# Pseudomonas aeruginosa cobD, Cobalamin biosynthesis protein CobD

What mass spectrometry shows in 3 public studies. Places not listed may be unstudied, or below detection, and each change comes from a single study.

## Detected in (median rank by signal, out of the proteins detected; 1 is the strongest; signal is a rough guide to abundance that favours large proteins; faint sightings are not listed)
  cultured cells (Pseudomonas aeruginosa with Pseudomonas phage WCHPA-P1); no. 1500 of 3400 (1 study)

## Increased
  carbenicillin (4 h) vs untreated 4 h control — Pseudomonas aeruginosa clinical isolate LESB58 grown in cation-adjusted Mueller-Hinton broth — 2.1-fold (n=4)
  nutrient-replete growth vs 48 h nitrogen starvation — Pseudomonas aeruginosa UCBPP-PA14 cells in MOPS minimal medium — 14-fold (n=4)